## LEM3/CDC50 family protein, putative (PF3D7_1133300) in Plasmodium falciparum

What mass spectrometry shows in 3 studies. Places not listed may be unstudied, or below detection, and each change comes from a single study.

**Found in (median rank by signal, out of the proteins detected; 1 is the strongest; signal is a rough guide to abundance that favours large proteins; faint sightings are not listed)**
  cultured cells (Plasmodium falciparum with Homo sapiens): rank 1100 of 2500 (1 study)
  gametocytes: rank 3100 of 4700 (1 study)

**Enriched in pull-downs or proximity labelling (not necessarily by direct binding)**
  PfSAMS-GFP-BirA pull-down vs wild-type NF54 control pull-down, in streptavidin pull-downs from schizont-stage Plasmodium falciparum NF54 parasites cultured in human erythrocytes: quantified only in PfSAMS BioID (n=3)